== PP2AA3, Serine/threonine-protein phosphatase 2A 65 kDa regulatory subunit A gamma isoform in Arabidopsis thaliana ==

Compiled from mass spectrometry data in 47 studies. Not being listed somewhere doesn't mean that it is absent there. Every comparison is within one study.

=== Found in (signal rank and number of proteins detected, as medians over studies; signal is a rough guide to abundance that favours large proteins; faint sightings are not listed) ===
dry seed; rank 430 of 2800 (1 study)
root; rank 740 of 5700 (6 studies, 550 to 2500)
seed; rank 1100 of 7800 (1 study)
shoot; rank 940 of 4400 (5 studies, 550 to 2500)
cell suspension culture; rank 1300 of 4800 (1 study)
cultured cells; rank 1200 of 3500 (3 studies, 860 to 1400)
seedling (Arabidopsis thaliana with Actinacidiphila bryophytorum); rank 1100 of 2400 (1 study)
seedling (Arabidopsis thaliana with Actinacidiphila cocklensis); rank 1100 of 2400 (1 study)
whole plant; rank 1600 of 4600 (5 studies, 1300 to 3600)
leaf; rank 1300 of 3000 (6 studies, 620 to 2100)
seedling; rank 1600 of 4200 (14 studies, middle half 1400 to 1900)
rosette; rank 1700 of 4000 (2 studies, 1400 to 1900)
leaf epidermis; rank 1700 of 3700 (1 study)
leaf epidermis (Arabidopsis thaliana with Fusarium graminearum); rank 2000 of 3600 (1 study)
mature pollen; rank 2200 of 3700 (1 study)

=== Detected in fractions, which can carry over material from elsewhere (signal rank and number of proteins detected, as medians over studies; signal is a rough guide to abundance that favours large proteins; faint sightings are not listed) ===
seed, polysomes; rank 470 of 6400 (1 study)
cell suspension culture, soluble fraction; rank 970 of 6000 (1 study)
seed, monosomes; rank 1500 of 6300 (1 study)

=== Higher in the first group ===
seeds of Arabidopsis thaliana accession Col-0 | imbibed (48 h) vs freshly harvested seeds, polysomal fraction | 3.4× (n=3)
whole seedlings of Arabidopsis thaliana Col-0 grown 3 days in the dark | 72 h white light vs 0 h (etiolated) | 1.7× (n=3)
whole seedlings of Arabidopsis thaliana Col-0 grown 3 days in the dark | 96 h white light vs 0 h (etiolated) | 1.6× (n=3)

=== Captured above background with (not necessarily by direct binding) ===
anti-GFP pull-downs from nuclei-enriched leaf fractions of Arabidopsis thaliana plants infiltrated with Pseudomonas syringae pv. tomato DC3000 avrRps4 | EDS1-YFP pull-down vs TRB1-GFP pull-down | 6.2× (n=4)
anti-GFP pull-downs from leaves of adult Arabidopsis thaliana plants inoculated with Pseudomonas syringae pv. tomato DC3000 (HopZ1a) | YFP-RH3 pull-down vs untransformed control, Pst DC3000 (HopZ1a) inoculated | quantified only in RH3 HopZ1a (n=3)
anti-GFP pull-downs from Arabidopsis thaliana seedlings | GFP-FREE1 pull-down vs GFP alone | quantified only in GFP-FREE1 (n=3)
anti-GFP pull-downs from three-week-old Arabidopsis thaliana plants | SWP73B-YFP pull-down vs YFP-only control | 2.7× (n=6)
anti-GFP pull-downs from three-week-old Arabidopsis thaliana plants | SWP73A-YFP pull-down vs YFP-only control | 3.1× (n=6)
anti-GFP pull-downs from three-week-old Arabidopsis thaliana plants | SWI3D-YFP pull-down vs YFP-only control | quantified only in SWI3D bait (n=3)
anti-GFP pull-downs from 3-week-old Arabidopsis thaliana plants | AtMC3-GFP pull-down vs wild-type (no GFP) pull-down, both after water withdrawal for 5 days | 8.6× (n=4)